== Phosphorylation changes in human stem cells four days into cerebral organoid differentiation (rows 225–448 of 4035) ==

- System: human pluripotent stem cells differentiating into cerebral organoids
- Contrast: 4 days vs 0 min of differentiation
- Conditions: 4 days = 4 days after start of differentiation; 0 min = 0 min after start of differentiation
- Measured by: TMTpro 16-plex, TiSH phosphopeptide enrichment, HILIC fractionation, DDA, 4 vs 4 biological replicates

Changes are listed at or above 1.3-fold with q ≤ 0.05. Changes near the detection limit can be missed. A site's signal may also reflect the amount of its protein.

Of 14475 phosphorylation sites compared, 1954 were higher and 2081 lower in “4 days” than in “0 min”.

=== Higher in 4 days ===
Gene name,Residue,Accession,Name,Fold change,Same direction in
KIF1B,S1487,O60333,Kinesin-like protein,3.4-fold,2/2
NES,S1175,P48681,Nestin,3.4-fold,4/4
ZFP36L1,S54,Q07352,mRNA decay activator protein ZFP36L1,3.4-fold,4/4
ZFHX3,S1204,Q15911,Zinc finger homeobox protein 3,3.4-fold,3/3
H1-5,S107,P16401,Histone H1.5,3.4-fold,4/4
SLC2A1,S475,P11166,"Solute carrier family 2, facilitated glucose transporter member 1",3.4-fold,2/2
CTNND2,S267,Q9UQB3,Catenin delta-2,3.4-fold,4/4
NEO1,S1299,Q92859,Neogenin,3.4-fold,4/4
DMRTA2,S208,Q96SC8,Doublesex- and mab-3-related transcription factor A2,3.4-fold,3/3
CDYL,T128,Q9Y232,Chromodomain Y-like protein,3.4-fold,4/4
LMNB2,S420,Q03252,Lamin-B2,3.4-fold,3/3
NAV1,S695,Q8NEY1,Neuron navigator 1,3.4-fold,4/4
PXN,Y118,P49023,Paxillin,3.4-fold,4/4
TNRC18,S1857,O15417,Trinucleotide repeat-containing gene 18 protein,3.4-fold,3/3
LRP2,T4612,P98164,Low-density lipoprotein receptor-related protein 2,3.3-fold,4/4
FOXK1,S299,P85037,Forkhead box protein K1,3.3-fold,4/4
FAM110A,S189,Q9BQ89,Protein FAM110A,3.3-fold,4/4
ADD3,S693,Q9UEY8,Gamma-adducin,3.3-fold,4/4
CDK14,S78,O94921,Cyclin-dependent kinase 14,3.3-fold,2/2
GAB2,S210,Q9UQC2,GRB2-associated-binding protein 2,3.3-fold,4/4
BARHL2,S224,Q9NY43,BarH-like 2 homeobox protein,3.3-fold,2/2
VIM,S459,P08670,Vimentin,3.3-fold,3/3
MAP2,S1782,P11137,Microtubule-associated protein 2,3.3-fold,4/4
ZNF516,S852,Q92618,Zinc finger protein 516,3.3-fold,2/2
EPB41,S664,P11171,Protein 4.1,3.3-fold,4/4
SCRIB,S1508,A0A0G2JNZ2,Protein scribble homolog,3.3-fold,4/4
VIM,S339,P08670,Vimentin,3.2-fold,4/4
PDLIM5,S228,Q96HC4,PDZ and LIM domain protein 5,3.2-fold,4/4
SOX5,S21,P35711,Transcription factor SOX-5,3.2-fold,4/4
EPHA7,Y791,Q15375,Ephrin type-A receptor 7,3.2-fold,4/4
DBX1,S94,A6NMT0,Homeobox protein DBX1,3.2-fold,2/2
MARCKSL1,S104,P49006,MARCKS-related protein,3.2-fold,4/4
LARP7,S261,Q4G0J3,La-related protein 7,3.2-fold,4/4
ENSA,S108,O43768,Alpha-endosulfine,3.2-fold,4/4
NGFR,S313,P08138,Tumor necrosis factor receptor superfamily member 16,3.1-fold,2/2
NAV1,S797,Q8NEY1,Neuron navigator 1,3.1-fold,4/4
CLGN,S554,O14967,Calmegin,3.1-fold,4/4
TMPO,S156,P42166,"Lamina-associated polypeptide 2, isoform alpha",3.1-fold,4/4
NES,S471,P48681,Nestin,3.1-fold,4/4
CDK14,S112,O94921,Cyclin-dependent kinase 14,3-fold,4/4
NES,S548,P48681,Nestin,3-fold,4/4
ZFHX3,S1189,Q15911,Zinc finger homeobox protein 3,3-fold,3/3
PAK2,S197,Q13177,Serine/threonine-protein kinase PAK 2,3-fold,3/3
SUFU,S349,Q9UMX1,Suppressor of fused homolog,3-fold,2/2
SOX5,S439,P35711,Transcription factor SOX-5,3-fold,4/4
ZNF521,S1185,Q96K83,Zinc finger protein 521,3-fold,4/4
EPHB2,S776,P29323,Ephrin type-B receptor 2,3-fold,4/4
NES,T338,P48681,Nestin,3-fold,4/4
PFKFB3,S461,Q16875,"6-phosphofructo-2-kinase/fructose-2,6-bisphosphatase 3",3-fold,4/4
TMCC3,S216,Q9ULS5,Transmembrane and coiled-coil domain protein 3,3-fold,4/4
RALGAPA2,T715,Q2PPJ7,Ral GTPase-activating protein subunit alpha-2,3-fold,4/4
KIAA1217,T68,Q5T5P2,Sickle tail protein homolog,2.9-fold,4/4
RIMBP3,S314,Q9UFD9,RIMS-binding protein 3A,2.9-fold,2/2
ZNF516,S546,Q92618,Zinc finger protein 516,2.9-fold,4/4
SLC4A10,S89,Q6U841,Anion exchange protein,2.9-fold,3/3
AFAP1L2,S344,Q8N4X5,Actin filament-associated protein 1-like 2,2.9-fold,2/2
COMMD3-BMI1,S459,R4GMX3,Polycomb complex protein BMI-1,2.9-fold,4/4
MAP1B,S1016,P46821,Microtubule-associated protein 1B,2.9-fold,4/4
HEPH,S1150,Q9BQS7,Hephaestin,2.9-fold,2/2
BCORL1,S1476,Q5H9F3,BCL-6 corepressor-like protein 1,2.9-fold,4/4
CHD7,T2227,Q9P2D1,Chromodomain-helicase-DNA-binding protein 7,2.9-fold,3/3
PTPN13,S294,Q12923,Tyrosine-protein phosphatase non-receptor type 13,2.9-fold,2/2
NAV1,S1181,Q8NEY1,Neuron navigator 1,2.9-fold,2/2
ATP2B1,T1165,P20020,Plasma membrane calcium-transporting ATPase 1,2.9-fold,2/2
ARHGEF17,S420,Q96PE2,Rho guanine nucleotide exchange factor 17,2.9-fold,2/2
PRKD3,S735,O94806,Serine/threonine-protein kinase D3,2.9-fold,3/3
SRGAP3,S919,O43295,SLIT-ROBO Rho GTPase-activating protein 3,2.9-fold,3/3
CD47,S316,Q08722,Leukocyte surface antigen CD47,2.9-fold,3/3
NES,S1577,P48681,Nestin,2.9-fold,4/4
NES,S1016,P48681,Nestin,2.9-fold,4/4
ZFP36L1,S92,Q07352,mRNA decay activator protein ZFP36L1,2.9-fold,4/4
MRC2,S1458,Q9UBG0,C-type mannose receptor 2,2.9-fold,3/3
LARP7,T338,Q4G0J3,La-related protein 7,2.9-fold,4/4
CBARP,S133,Q8N350,Voltage-dependent calcium channel beta subunit-associated regulatory protein,2.9-fold,3/3
RB1,S807,P06400,Retinoblastoma-associated protein,2.9-fold,4/4
TMCC2,S438,O75069,Transmembrane and coiled-coil domains protein 2,2.9-fold,4/4
IGFBP5,S116,P24593,Insulin-like growth factor-binding protein 5,2.8-fold,3/3
CDK16,S153,Q00536,Cyclin-dependent kinase 16,2.8-fold,4/4
EPB41,S709,P11171,Protein 4.1,2.8-fold,4/4
ANP32B,T244,Q92688,Acidic leucine-rich nuclear phosphoprotein 32 family member B,2.8-fold,4/4
JAG1,S1210,P78504,Protein jagged-1,2.8-fold,4/4
ELFN1,S629,P0C7U0,Protein ELFN1,2.8-fold,4/4
VIM,S430,P08670,Vimentin,2.8-fold,4/4
CTNNA1,S655,P35221,Catenin alpha-1,2.8-fold,4/4
SLC26A2,S36,P50443,Sulfate transporter,2.8-fold,3/3
ZNF516,S16,Q92618,Zinc finger protein 516,2.8-fold,4/4
OSBPL11,S189,Q9BXB4,Oxysterol-binding protein-related protein 11,2.8-fold,4/4
FOXK1,S223,P85037,Forkhead box protein K1,2.8-fold,3/3
VCL,S566,P18206,Vinculin,2.8-fold,4/4
TNKS1BP1,S1545,Q9C0C2,182 kDa tankyrase-1-binding protein,2.8-fold,4/4
TANC2,S1560,Q9HCD6,Protein TANC2,2.8-fold,2/2
RAI1,S1374,Q7Z5J4,Retinoic acid-induced protein 1,2.8-fold,4/4
CTNNA1,T654,P35221,Catenin alpha-1,2.7-fold,3/3
GREB1L,S1095,Q9C091,GREB1-like protein,2.7-fold,4/4
PYGO1,S34,Q9Y3Y4,Pygopus homolog 1,2.7-fold,4/4
PLEKHG2,S482,Q9H7P9,Pleckstrin homology domain-containing family G member 2,2.7-fold,2/2
HLCS,S79,P50747,Biotin--protein ligase,2.7-fold,4/4
NES,S934,P48681,Nestin,2.7-fold,4/4
NES,S1521,P48681,Nestin,2.7-fold,3/3
NEO1,S1148,Q92859,Neogenin,2.7-fold,4/4
ARHGEF17,S946,Q96PE2,Rho guanine nucleotide exchange factor 17,2.7-fold,2/2
RASSF8,S129,Q8NHQ8,Ras association domain-containing protein 8,2.7-fold,4/4
NAV1,S754,Q8NEY1,Neuron navigator 1,2.7-fold,4/4
TTYH1,S448,Q9H313,Protein tweety homolog 1,2.7-fold,2/2
FMN2,S499,Q9NZ56,Formin-2,2.7-fold,4/4
SYNE2,S4108,Q8WXH0,Nesprin-2,2.7-fold,4/4
MAP7D1,S112,Q3KQU3,MAP7 domain-containing protein 1,2.7-fold,4/4
TLE4,S222,Q04727,Transducin-like enhancer protein 4,2.7-fold,3/3
SH3GL1,S288,Q99961,Endophilin-A2,2.7-fold,4/4
EPB41,S92,P11171,Protein 4.1,2.7-fold,4/4
ZNF516,T930,Q92618,Zinc finger protein 516,2.7-fold,3/3
MARK3,S410,P27448,MAP/microtubule affinity-regulating kinase 3,2.6-fold,4/4

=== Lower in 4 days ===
Gene,Site,Accession,Protein name,Fold change,Same direction in
RET,S696,P07949,Proto-oncogene tyrosine-protein kinase receptor Ret,3.1-fold,3/3
L1TD1,S298,Q5T7N2,LINE-1 type transposase domain-containing protein 1,3.1-fold,2/2
SYN3,S484,O14994,Synapsin-3,3.1-fold,4/4
ZSCAN10,S208,Q96SZ4,Zinc finger and SCAN domain-containing protein 10,3.1-fold,4/4
TJP2,S441,Q9UDY2,Tight junction protein 2,3.1-fold,4/4
MAP4,S636,P27816,Microtubule-associated protein,3-fold,3/3
C6orf132,T671,Q5T0Z8,Uncharacterized protein C6orf132,3-fold,2/2
VRTN,S303,Q9H8Y1,Vertnin,3-fold,4/4
BCL11A,S86,Q9H165,B-cell lymphoma/leukemia 11A,3-fold,4/4
TRIOBP,S882,Q9H2D6,TRIO and F-actin-binding protein,3-fold,4/4
SH3PXD2A,T658,H0Y507,SH3 and PX domain-containing protein 2A,3-fold,3/3
CARMIL2,S1120,Q6F5E8,"Capping protein, Arp2/3 and myosin-I linker protein 2",3-fold,4/4
TJP2,S325,Q9UDY2,Tight junction protein 2,3-fold,3/3
NPY1R,S368,P25929,Neuropeptide Y receptor type 1,3-fold,4/4
FAM83B,S764,Q5T0W9,Protein FAM83B,3-fold,2/2
SH3BP4,S244,Q9P0V3,SH3 domain-binding protein 4,3-fold,2/2
TJP2,S702,Q9UDY2,Tight junction protein 2,2.9-fold,4/4
EPB41L3,T467,Q9Y2J2,Band 4.1-like protein 3,2.9-fold,3/3
DNMT3B,S320,Q9UBC3,DNA (cytosine-5)-methyltransferase 3B,2.9-fold,3/3
TRIOBP,S1348,Q9H2D6,TRIO and F-actin-binding protein,2.9-fold,2/2
LMO7,S926,Q8WWI1,LIM domain only protein 7,2.9-fold,4/4
BEND3,S93,Q5T5X7,BEN domain-containing protein 3,2.9-fold,4/4
DSG2,S680,Q14126,Desmoglein-2,2.9-fold,4/4
SYT6,T164,Q5T7P8,Synaptotagmin-6,2.9-fold,4/4
SEMA6A,S698,Q9H2E6,Semaphorin-6A,2.9-fold,4/4
RIF1,S1616,Q5UIP0,Telomere-associated protein RIF1,2.9-fold,4/4
TC2N,S168,Q8N9U0,Tandem C2 domains nuclear protein,2.9-fold,4/4
FOXO1,S256,Q12778,Forkhead box protein O1,2.8-fold,4/4
SEMA6A,T734,Q9H2E6,Semaphorin-6A,2.8-fold,4/4
GPRC5B,S354,Q9NZH0,G-protein coupled receptor family C group 5 member B,2.8-fold,4/4
RNPS1,S67,Q15287,RNA-binding protein with serine-rich domain 1,2.8-fold,2/2
OPTN,S198,Q96CV9,Optineurin,2.8-fold,4/4
RAP1GAP2,S558,Q684P5,Rap1 GTPase-activating protein 2,2.8-fold,4/4
CRYBG1,S540,Q9Y4K1,Beta/gamma crystallin domain-containing protein 1,2.8-fold,4/4
ZSCAN10,S160,Q96SZ4,Zinc finger and SCAN domain-containing protein 10,2.8-fold,3/3
TRIOBP,S1176,Q9H2D6,TRIO and F-actin-binding protein,2.8-fold,3/3
SRRM2,S1796,Q9UQ35,Serine/arginine repetitive matrix protein 2,2.8-fold,4/4
L1TD1,S496,Q5T7N2,LINE-1 type transposase domain-containing protein 1,2.8-fold,4/4
GTSE1,T485,Q9NYZ3,G2 and S phase-expressed protein 1,2.8-fold,2/2
PDZRN3,S848,Q9UPQ7,E3 ubiquitin-protein ligase PDZRN3,2.8-fold,4/4
MAP7,T184,Q14244,Ensconsin,2.8-fold,4/4
C6orf132,S438,Q5T0Z8,Uncharacterized protein C6orf132,2.7-fold,3/3
TGOLN2,S351,O43493,Trans-Golgi network integral membrane protein 2,2.7-fold,4/4
CARMIL2,S1381,Q6F5E8,"Capping protein, Arp2/3 and myosin-I linker protein 2",2.7-fold,4/4
H2AX,T121,P16104,Histone H2AX,2.7-fold,3/3
MAP4,S643,P27816,Microtubule-associated protein,2.7-fold,4/4
SRRM2,S182,Q9UQ35,Serine/arginine repetitive matrix protein 2,2.7-fold,4/4
SEMA6D,S734,Q8NFY4,Semaphorin-6D,2.7-fold,4/4
CRYBG1,S157,Q9Y4K1,Beta/gamma crystallin domain-containing protein 1,2.7-fold,4/4
SEMA6A,S863,Q9H2E6,Semaphorin-6A,2.7-fold,2/2
MTCL1,S1679,Q9Y4B5,Microtubule cross-linking factor 1,2.7-fold,4/4
CABLES1,S168,Q8TDN4,CDK5 and ABL1 enzyme substrate 1,2.7-fold,3/3
SPEG,S435,Q15772,Striated muscle preferentially expressed protein kinase,2.7-fold,3/3
SLC30A3,S27,Q99726,Zinc transporter 3,2.7-fold,3/3
EPS8L2,S217,Q9H6S3,Epidermal growth factor receptor kinase substrate 8-like protein 2,2.7-fold,4/4
TRIOBP,S638,Q9H2D6,TRIO and F-actin-binding protein,2.7-fold,4/4
BCOR,S367,Q6W2J9,BCL-6 corepressor,2.7-fold,2/2
ARHGEF16,S174,Q5VV41,Rho guanine nucleotide exchange factor 16,2.7-fold,4/4
NOC2L,S56,Q9Y3T9,Nucleolar complex protein 2 homolog,2.7-fold,4/4
CRYBG1,S258,Q9Y4K1,Beta/gamma crystallin domain-containing protein 1,2.7-fold,4/4
HMX3,S153,A6NHT5,Homeobox protein HMX3,2.7-fold,3/3
TRIM22,S87,Q8IYM9,E3 ubiquitin-protein ligase TRIM22,2.7-fold,2/2
SH3BP4,S246,Q9P0V3,SH3 domain-binding protein 4,2.6-fold,4/4
SORBS2,S259,O94875,Sorbin and SH3 domain-containing protein 2,2.6-fold,4/4
CLK2,S58,P49760,Dual specificity protein kinase CLK2,2.6-fold,3/3
MAN2A1,S82,Q16706,Alpha-mannosidase 2,2.6-fold,4/4
IRS2,S1181,Q9Y4H2,Insulin receptor substrate 2,2.6-fold,2/2
KLRG2,T181,A4D1S0,Killer cell lectin-like receptor subfamily G member 2,2.6-fold,3/3
SRRM2,S954,Q9UQ35,Serine/arginine repetitive matrix protein 2,2.6-fold,4/4
VCX3B,S27,A0A0A0MT50,Variable charge X-linked protein 2,2.6-fold,4/4
HMX2,S128,A2RU54,Homeobox protein HMX2,2.6-fold,3/3
LAD1,S123,O00515,Ladinin-1,2.6-fold,3/3
PPM1H,S221,Q9ULR3,Protein phosphatase 1H,2.6-fold,4/4
NHERF1,S280,O14745,Na(+)/H(+) exchange regulatory cofactor NHE-RF1,2.6-fold,4/4
L1TD1,S154,Q5T7N2,LINE-1 type transposase domain-containing protein 1,2.6-fold,2/2
SQSTM1,T269,Q13501,Sequestosome-1,2.6-fold,4/4
C6orf132,S275,Q5T0Z8,Uncharacterized protein C6orf132,2.6-fold,4/4
RRBP1,T235,Q9P2E9,Ribosome-binding protein 1,2.6-fold,4/4
TRA2A,S38,Q13595,Transformer-2 protein homolog alpha,2.6-fold,2/2
POLDIP3,S370,Q9BY77,Polymerase delta-interacting protein 3,2.5-fold,2/2
PPFIBP2,S414,Q8ND30,Liprin-beta-2,2.5-fold,3/3
NAP1L2,T79,Q9ULW6,Nucleosome assembly protein 1-like 2,2.5-fold,2/2
FAM83B,S766,Q5T0W9,Protein FAM83B,2.5-fold,2/2
SEMA4A,S738,Q9H3S1,Semaphorin-4A,2.5-fold,3/3
GATAD2A,S137,Q86YP4,Transcriptional repressor p66-alpha,2.5-fold,4/4
DDX21,S71,Q9NR30,Nucleolar RNA helicase 2,2.5-fold,4/4
WEE1,S150,P30291,Wee1-like protein kinase,2.5-fold,4/4
LARP1,T273,Q6PKG0,La-related protein 1,2.5-fold,4/4
SORBS2,S299,O94875,Sorbin and SH3 domain-containing protein 2,2.5-fold,4/4
MKI67,S1376,P46013,Proliferation marker protein Ki-67,2.5-fold,2/2
BAIAP2L1,S278,Q9UHR4,BAR/IMD domain-containing adapter protein 2-like 1,2.5-fold,2/2
COBL,S347,O75128,Protein cordon-bleu,2.5-fold,4/4
TNRC6A,T1340,Q8NDV7,Trinucleotide repeat-containing gene 6A protein,2.5-fold,3/3
ANKZF1,S56,Q9H8Y5,tRNA endonuclease ANKZF1,2.5-fold,4/4
POLR3G,S157,O15318,DNA-directed RNA polymerase III subunit RPC7,2.5-fold,4/4
ATP5IF1,S63,Q9UII2,"ATPase inhibitor, mitochondrial",2.5-fold,4/4
TJP2,T1027,Q9UDY2,Tight junction protein 2,2.5-fold,4/4
PCDH1,S918,Q08174,Protocadherin-1,2.5-fold,2/2
LECT1,S11,E9PKI9,Leukocyte cell-derived chemotaxin 1,2.5-fold,4/4
ZC3HC1,S407,Q86WB0,Nuclear-interacting partner of ALK,2.5-fold,2/2
PPM1J,S76,Q5JR12,Protein phosphatase 1J,2.5-fold,3/3
SLC16A1,S483,P53985,Monocarboxylate transporter 1,2.5-fold,4/4
PKP3,S95,Q9Y446,Plakophilin-3,2.5-fold,3/3
EP400,T2294,Q96L91,E1A-binding protein p400,2.5-fold,4/4
BEND3,S68,Q5T5X7,BEN domain-containing protein 3,2.5-fold,2/2
CRYBG1,S483,Q9Y4K1,Beta/gamma crystallin domain-containing protein 1,2.5-fold,4/4
DCLK1,S337,O15075,Serine/threonine-protein kinase DCLK1,2.5-fold,4/4
SHANK2,S455,Q9UPX8,SH3 and multiple ankyrin repeat domains protein 2,2.5-fold,2/2
CEP170B,S712,J3KQR7,Centrosomal protein of 170 kDa protein B,2.5-fold,4/4
DMXL1,S924,Q9Y485,DmX-like protein 1,2.5-fold,3/3
SLC7A2,S647,P52569,Cationic amino acid transporter 2,2.5-fold,2/2
RAB25,S184,P57735,Ras-related protein Rab-25,2.5-fold,4/4